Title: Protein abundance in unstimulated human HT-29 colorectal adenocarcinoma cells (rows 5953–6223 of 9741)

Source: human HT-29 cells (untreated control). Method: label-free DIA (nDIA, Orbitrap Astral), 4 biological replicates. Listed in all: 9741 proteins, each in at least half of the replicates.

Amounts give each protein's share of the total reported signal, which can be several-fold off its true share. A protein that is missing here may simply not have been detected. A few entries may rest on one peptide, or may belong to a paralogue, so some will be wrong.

gene_name	name	abundance (ppm)	detected_in
LPIN1	Phosphatidate phosphatase LPIN1	11	4/4
KCTD14	BTB/POZ domain-containing protein KCTD14	11	4/4
TNIK	TRAF2 and NCK-interacting protein kinase	11	4/4
CLN5	Bis(monoacylglycero)phosphate synthase CLN5	11	4/4
PARP10	Protein mono-ADP-ribosyltransferase PARP10	11	4/4
SEC14L1	SEC14-like protein 1	11	4/4
TAF6L	TAF6-like RNA polymerase II p300/CBP-associated factor-associated factor 65 kDa subunit 6L	11	4/4
PLA2G15	Lysosomal phospholipase A and acyltransferase	11	4/4
AURKA	Aurora kinase A	11	4/4
ESS2	Splicing factor ESS-2 homolog	11	4/4
CDK5RAP1	Mitochondrial tRNA methylthiotransferase CDK5RAP1	11	4/4
COX19	Cytochrome c oxidase assembly protein COX19	11	4/4
RFX5	DNA-binding protein RFX5	11	4/4
DENND2D	DENN domain-containing protein 2D	11	4/4
TTC21B	Tetratricopeptide repeat protein 21B	11	4/4
MED11	Mediator of RNA polymerase II transcription subunit 11	11	4/4
MED9	Mediator of RNA polymerase II transcription subunit 9	11	4/4
SLC38A10	Solute carrier family 38 member 10	11	4/4
STXBP5	Syntaxin-binding protein 5	11	4/4
AP4B1	AP-4 complex subunit beta-1	11	4/4
SAC3D1	SAC3 domain-containing protein 1	11	4/4
NTAQ1	Protein N-terminal glutamine amidohydrolase	11	4/4
MAFF	Transcription factor MafF	11	4/4
LY6E	Lymphocyte antigen 6E	11	4/4
KDM4B	Lysine-specific demethylase 4B	11	4/4
PHYH	Phytanoyl-CoA dioxygenase, peroxisomal	11	4/4
USP25	Ubiquitin carboxyl-terminal hydrolase 25	11	4/4
TTF2	Transcription termination factor 2	11	4/4
NAA38	N-alpha-acetyltransferase 38, NatC auxiliary subunit	11	4/4
UBE2Q1	Ubiquitin-conjugating enzyme E2 Q1	11	4/4
SMUG1	Single-strand selective monofunctional uracil DNA glycosylase	11	4/4
PATZ1	POZ-, AT hook-, and zinc finger-containing protein 1	11	4/4
FOXP1	Forkhead box protein P1	11	4/4
DNASE1L1	Deoxyribonuclease-1-like 1	11	4/4
ELP4	Elongator complex protein 4	11	4/4
SKP2	S-phase kinase-associated protein 2	11	4/4
ACTR8	Actin-related protein 8	11	4/4
NR2F6	Nuclear receptor subfamily 2 group F member 6	11	4/4
PITPNM1	Membrane-associated phosphatidylinositol transfer protein 1	11	4/4
TRAPPC10	Trafficking protein particle complex subunit 10	11	4/4
CXXC1	CXXC-type zinc finger protein 1	11	4/4
YIPF1	Protein YIPF1	11	4/4
KIF15	Kinesin-like protein KIF15	11	4/4
KDM6A	Lysine-specific demethylase 6A	11	4/4
OSGEPL1	tRNA N6-adenosine threonylcarbamoyltransferase, mitochondrial	11	4/4
PPM1L	Protein phosphatase 1L	11	4/4
WDR73	Integrator complex assembly factor WDR73	11	4/4
CHCHD7	Coiled-coil-helix-coiled-coil-helix domain-containing protein 7	11	4/4
AGTPBP1	Cytosolic carboxypeptidase 1	11	4/4
ZCCHC10	Zinc finger CCHC domain-containing protein 10	11	4/4
ZCCHC17	Zinc finger CCHC domain-containing protein 17	11	4/4
RSBN1L	Lysine-specific demethylase RSBN1L	11	4/4
TSPAN3	Tetraspanin-3	11	4/4
PHKA1	Phosphorylase b kinase regulatory subunit alpha, skeletal muscle isoform	11	4/4
ATP9B	Probable phospholipid-transporting ATPase IIB	11	4/4
PIBF1	Progesterone-induced-blocking factor 1	11	4/4
DHX32	Putative pre-mRNA-splicing factor ATP-dependent RNA helicase DHX32	11	4/4
PIAS2	E3 SUMO-protein ligase PIAS2	11	4/4
ARHGAP45	Rho GTPase-activating protein 45	11	4/4
TJAP1	Tight junction-associated protein 1	11	4/4
USP32	Ubiquitin carboxyl-terminal hydrolase 32	11	4/4
HNF1B	Hepatocyte nuclear factor 1-beta	11	4/4
SBF2	Myotubularin-related protein 13	11	4/4
ARFGEF3	Brefeldin A-inhibited guanine nucleotide-exchange protein 3	11	4/4
MBLAC2	Acyl-coenzyme A thioesterase MBLAC2	11	4/4
BOLA1	BolA-like protein 1	11	4/4
ZDHHC3	Palmitoyltransferase ZDHHC3	11	4/4
VPS37C	Vacuolar protein sorting-associated protein 37C	11	4/4
AMPD3	AMP deaminase 3	11	4/4
IFT81	Intraflagellar transport protein 81 homolog	11	4/4
THEM4	Acyl-coenzyme A thioesterase THEM4	10	4/4
F8A1	40-kDa huntingtin-associated protein	10	4/4
CHKA	Choline kinase alpha	10	4/4
ITPR1	Inositol 1,4,5-trisphosphate-gated calcium channel ITPR1	10	4/4
NDUFV3	NADH dehydrogenase [ubiquinone] flavoprotein 3, mitochondrial	10	4/4
GEMIN7	Gem-associated protein 7	10	4/4
TADA1	Transcriptional adapter 1	10	4/4
PIK3CA	Phosphatidylinositol 4,5-bisphosphate 3-kinase catalytic subunit alpha isoform	10	4/4
TRMU	Mitochondrial tRNA-specific 2-thiouridylase 1	10	4/4
LRRC42	Leucine-rich repeat-containing protein 42	10	4/4
ANKRD50	Ankyrin repeat domain-containing protein 50	10	4/4
MED19	Mediator of RNA polymerase II transcription subunit 19	10	4/4
MARK3	MAP/microtubule affinity-regulating kinase 3	10	4/4
TRIAP1	TP53-regulated inhibitor of apoptosis 1	10	4/4
MSMO1	Methylsterol monooxygenase 1	10	4/4
PFKFB3	6-phosphofructo-2-kinase/fructose-2,6-bisphosphatase 3	10	4/4
GPT	Alanine aminotransferase 1	10	4/4
ANAPC16	Anaphase-promoting complex subunit 16	10	4/4
GORASP1	Golgi reassembly-stacking protein 1	10	4/4
POT1	Protection of telomeres protein 1	10	4/4
CAMKK1	Calcium/calmodulin-dependent protein kinase kinase 1	10	4/4
TRAPPC9	Trafficking protein particle complex subunit 9	10	4/4
SENP8	Sentrin-specific protease 8	10	4/4
PHYKPL	5-phosphohydroxy-L-lysine phospho-lyase	10	4/4
COL17A1	Collagen alpha-1(XVII) chain	10	4/4
PCYOX1L	Prenylcysteine oxidase 1-like	10	4/4
NDUFAF6	NADH dehydrogenase (ubiquinone) complex I, assembly factor 6	10	4/4
TMC5	Transmembrane channel-like protein 5	10	4/4
DEF6	Differentially expressed in FDCP 6 homolog	10	4/4
SMC1B	Structural maintenance of chromosomes protein 1B	10	4/4
RGL3	Ral guanine nucleotide dissociation stimulator-like 3	10	4/4
IQSEC2	IQ motif and SEC7 domain-containing protein 2	10	4/4
ENPP4	Bis(5'-adenosyl)-triphosphatase ENPP4	10	4/4
ZNF703	Zinc finger protein 703	10	4/4
CUEDC2	CUE domain-containing protein 2	10	4/4
KLHL36	Kelch-like protein 36	10	4/4
TWNK	Twinkle mtDNA helicase	10	4/4
AFF1	AF4/FMR2 family member 1	10	4/4
DYNLT2B	Dynein light chain Tctex-type protein 2B	10	4/4
SPATA20	Spermatogenesis-associated protein 20	10	4/4
BUB1B	Mitotic checkpoint serine/threonine-protein kinase BUB1 beta	10	4/4
SNX30	Sorting nexin-30	10	4/4
HOOK2	Protein Hook homolog 2	10	4/4
JAK1	Tyrosine-protein kinase JAK1	10	4/4
TSEN15	tRNA-splicing endonuclease subunit Sen15	10	4/4
SLC35B4	Nucleotide sugar transporter SLC35B4	10	4/4
GPN3	GPN-loop GTPase 3	10	4/4
SLC7A2	Cationic amino acid transporter 2	10	4/4
RNF113B	RING finger protein 113B	10	4/4
TVP23B	Golgi apparatus membrane protein TVP23 homolog B	10	4/4
HPF1	Histone PARylation factor 1	10	4/4
ZNF830	Zinc finger protein 830	10	4/4
FIG4	Polyphosphoinositide phosphatase	10	4/4
NRDE2	Nuclear exosome regulator NRDE2	10	4/4
PRDM2	PR domain zinc finger protein 2	10	4/4
CGNL1	Cingulin-like protein 1	10	4/4
MICOS10	MICOS complex subunit MIC10	10	4/4
ZBTB7A	Zinc finger and BTB domain-containing protein 7A	10	4/4
ARSL	Arylsulfatase L	10	4/4
TIMM10B	Mitochondrial import inner membrane translocase subunit Tim10 B	10	4/4
CEP41	Centrosomal protein of 41 kDa	10	4/4
NAF1	H/ACA ribonucleoprotein complex non-core subunit NAF1	10	4/4
RUNX2	Runt-related transcription factor 2	10	4/4
STIM2	Stromal interaction molecule 2	10	4/4
NANP	N-acylneuraminate-9-phosphatase	10	4/4
SEC14L2	SEC14-like protein 2	10	4/4
APC	Adenomatous polyposis coli protein	10	4/4
TAX1BP1	Tax1-binding protein 1	10	4/4
TUT1	Speckle targeted PIP5K1A-regulated poly(A) polymerase	10	4/4
MORC3	MORC family CW-type zinc finger protein 3	10	4/4
ALOX5	Polyunsaturated fatty acid 5-lipoxygenase	10	4/4
URGCP	Up-regulator of cell proliferation	10	4/4
SLC19A1	Reduced folate transporter	10	4/4
GTSE1	G2 and S phase-expressed protein 1	10	4/4
MTMR9	Myotubularin-related protein 9	10	4/4
TDRD3	Tudor domain-containing protein 3	10	4/4
RMDN2	Regulator of microtubule dynamics protein 2	10	4/4
ING4	Inhibitor of growth protein 4	10	4/4
EPHB1	Ephrin type-B receptor 1	10	4/4
NARF	Nuclear prelamin A recognition factor	10	4/4
WDR19	WD repeat-containing protein 19	10	4/4
PEX13	Peroxisomal membrane protein PEX13	10	4/4
SLC35E1	Solute carrier family 35 member E1	10	4/4
RC3H1	Roquin-1	10	4/4
RCCD1	RCC1 domain-containing protein 1	10	4/4
SPAG5	Sperm-associated antigen 5	10	4/4
MIS18A	Protein Mis18-alpha	10	4/4
SMG7	Nonsense-mediated mRNA decay factor SMG7	10	4/4
GNPDA2	Glucosamine-6-phosphate deaminase 2	10	4/4
RNF149	E3 ubiquitin-protein ligase RNF149	10	4/4
IBTK	Inhibitor of Bruton tyrosine kinase	10	4/4
MITF	Microphthalmia-associated transcription factor	10	3/4
DNLZ	DNL-type zinc finger protein	10	4/4
POP5	Ribonuclease P/MRP protein subunit POP5	10	4/4
PANK3	Pantothenate kinase 3	10	4/4
PDE4A	3',5'-cyclic-AMP phosphodiesterase 4A	10	4/4
FLVCR1	Choline/ethanolamine transporter FLVCR1	10	4/4
KLK11	Kallikrein-11	10	4/4
ZC3H12C	Probable ribonuclease ZC3H12C	10	4/4
AP5Z1	AP-5 complex subunit zeta-1	10	4/4
TOGARAM2	TOG array regulator of axonemal microtubules protein 2	10	3/4
NUDT8	Mitochondrial coenzyme A diphosphatase NUDT8	10	4/4
LIME1	Lck-interacting transmembrane adapter 1	10	4/4
ZYG11B	Protein zyg-11 homolog B	10	4/4
ACOX3	Peroxisomal acyl-coenzyme A oxidase 3	10	4/4
RHOD	Rho-related GTP-binding protein RhoD	10	4/4
CCDC71L	Coiled-coil domain-containing protein 71L	10	4/4
FBXW9	F-box/WD repeat-containing protein 9	10	4/4
DDX11	ATP-dependent DNA helicase DDX11	10	4/4
AMBRA1	Activating molecule in BECN1-regulated autophagy protein 1	10	4/4
FGFR1OP2	FGFR1 oncogene partner 2	10	4/4
WFDC2	WAP four-disulfide core domain protein 2	10	4/4
CDC42SE2	CDC42 small effector protein 2	10	4/4
IFT122	Intraflagellar transport protein 122 homolog	10	4/4
YPEL5	Protein yippee-like 5	10	4/4
WDR76	WD repeat-containing protein 76	10	4/4
TAF3	Transcription initiation factor TFIID subunit 3	10	4/4
MUC2	Mucin-2	10	4/4
NGRN	Neugrin	10	4/4
PDE8A	High affinity cAMP-specific and IBMX-insensitive 3',5'-cyclic phosphodiesterase 8A	10	4/4
NR2C2	Nuclear receptor subfamily 2 group C member 2	10	4/4
TTC17	Tetratricopeptide repeat protein 17	9.9	4/4
TSEN2	tRNA-splicing endonuclease subunit Sen2	9.9	4/4
LRIF1	Ligand-dependent nuclear receptor-interacting factor 1	9.9	4/4
LPGAT1	Acyl-CoA:lysophosphatidylglycerol acyltransferase 1	9.9	4/4
CEP290	Centrosomal protein of 290 kDa	9.9	4/4
CAMKK2	Calcium/calmodulin-dependent protein kinase kinase 2	9.9	4/4
PCGF1	Polycomb group RING finger protein 1	9.9	4/4
PPT2	Lysosomal thioesterase PPT2	9.9	4/4
MED8	Mediator of RNA polymerase II transcription subunit 8	9.9	4/4
PRND	Prion-like protein doppel	9.9	4/4
TRIM5	Tripartite motif-containing protein 5	9.9	4/4
IDUA	Alpha-L-iduronidase	9.9	4/4
GCAT	2-amino-3-ketobutyrate coenzyme A ligase, mitochondrial	9.9	4/4
GTF2A1L	TFIIA-alpha and beta-like factor	9.9	4/4
NCAPH2	Condensin-2 complex subunit H2	9.9	4/4
GPATCH1	G patch domain-containing protein 1	9.9	4/4
IFT70A	Intraflagellar transport protein 70A	9.9	4/4
ZFP36L2	mRNA decay activator protein ZFP36L2	9.9	4/4
OGFOD1	Prolyl 3-hydroxylase OGFOD1	9.9	4/4
INTS15	Integrator complex subunit 15	9.9	4/4
HEMK2	Methyltransferase HEMK2	9.9	4/4
FPGT	Fucose-1-phosphate guanylyltransferase	9.8	4/4
NHLRC3	NHL repeat-containing protein 3	9.8	4/4
DNAJC16	DnaJ homolog subfamily C member 16	9.8	4/4
ANKRD26	Ankyrin repeat domain-containing protein 26	9.8	4/4
DOLPP1	Dolichyldiphosphatase 1	9.8	4/4
EFCAB14	EF-hand calcium-binding domain-containing protein 14	9.8	4/4
TM7SF3	Transmembrane 7 superfamily member 3	9.8	4/4
RPS6KA5	Ribosomal protein S6 kinase alpha-5	9.8	4/4
PYHIN1	Pyrin and HIN domain-containing protein 1	9.8	3/4
MRFAP1	MORF4 family-associated protein 1	9.8	4/4
RERE	Arginine-glutamic acid dipeptide repeats protein	9.8	4/4
ADH7	All-trans-retinol dehydrogenase [NAD(+)] ADH7	9.8	3/4
PCMTD2	Protein-L-isoaspartate O-methyltransferase domain-containing protein 2	9.8	4/4
TAF5L	TAF5-like RNA polymerase II p300/CBP-associated factor-associated factor 65 kDa subunit 5L	9.8	4/4
MTX3	Metaxin-3	9.8	4/4
BLTP2	Bridge-like lipid transfer protein family member 2	9.8	4/4
ADAT3	Probable inactive tRNA-specific adenosine deaminase-like protein 3	9.8	4/4
RGS10	Regulator of G-protein signaling 10	9.7	4/4
OR6N2	Olfactory receptor 6N2	9.7	4/4
MMADHC	Cobalamin trafficking protein CblD	9.7	4/4
JADE2	E3 ubiquitin-protein ligase Jade-2	9.7	4/4
ZDHHC6	Palmitoyltransferase ZDHHC6	9.7	4/4
CDC42EP1	Cdc42 effector protein 1	9.7	4/4
GATC	Glutamyl-tRNA(Gln) amidotransferase subunit C, mitochondrial	9.7	4/4
NAA30	N-alpha-acetyltransferase 30	9.7	4/4
ZHX1	Zinc fingers and homeoboxes protein 1	9.7	4/4
CFH	Complement factor H	9.7	4/4
NKTR	NK-tumor recognition protein	9.7	4/4
HDAC8	Histone deacetylase 8	9.7	4/4
FNDC3B	Fibronectin type III domain-containing protein 3B	9.7	4/4
MFSD3	Major facilitator superfamily domain-containing protein 3	9.7	4/4
BOLA3	BolA-like protein 3	9.7	4/4
ZNF644	Zinc finger protein 644	9.7	4/4
MAPK12	Mitogen-activated protein kinase 12	9.7	4/4
HMGCR	3-hydroxy-3-methylglutaryl-coenzyme A reductase	9.7	4/4
ACTR5	Actin-related protein 5	9.7	4/4
BASP1	Brain acid soluble protein 1	9.7	3/4
MARVELD3	MARVEL domain-containing protein 3	9.7	4/4
CHST14	Carbohydrate sulfotransferase 14	9.7	4/4
TRAPPC6B	Trafficking protein particle complex subunit 6B	9.6	4/4
CCNC	Cyclin-C	9.6	4/4
DGKZ	Diacylglycerol kinase zeta	9.6	4/4
B4GALT7	Beta-1,4-galactosyltransferase 7	9.6	4/4
PLEKHG4	Puratrophin-1	9.6	4/4
GDF15	Growth/differentiation factor 15	9.6	4/4
SLC35F2	Solute carrier family 35 member F2	9.6	4/4
PPFIA4	Liprin-alpha-4	9.6	4/4
RFX3	Transcription factor RFX3	9.6	4/4
EFNB2	Ephrin-B2	9.6	4/4
MIEF1	Mitochondrial dynamics protein MIEF1	9.6	4/4
MAGI1	Membrane-associated guanylate kinase, WW and PDZ domain-containing protein 1	9.6	4/4
NFXL1	NF-X1-type zinc finger protein NFXL1	9.6	4/4
KIF20B	Kinesin-like protein KIF20B	9.6	4/4
PRXL2C	Peroxiredoxin-like 2C	9.6	4/4
RAB3IP	Rab-3A-interacting protein	9.6	4/4
TMEM101	Transmembrane protein 101	9.6	4/4
TIMM21	Mitochondrial import inner membrane translocase subunit Tim21	9.6	4/4
PADI1	Protein-arginine deiminase type-1	9.6	4/4
CASKIN2	Caskin-2	9.6	4/4